**PTS system, mannose-specfic IIB component (CD630_30140) in Clostridioides difficile**

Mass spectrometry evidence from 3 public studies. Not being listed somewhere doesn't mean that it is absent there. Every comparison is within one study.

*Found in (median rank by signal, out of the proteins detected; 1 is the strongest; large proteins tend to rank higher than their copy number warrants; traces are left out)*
• cultured cells (Clostridioides difficile with Agathobacter rectalis)	#66 of 1700 (1 study)
• cultured cells	#400 of 1700 (2 studies, 90 to 710)

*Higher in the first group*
• spores vs vegetative cells [spores of Clostridioides difficile 630 vs vegetative cells of Clostridioides difficile 630 grown in culture]: 3.1x (n=3)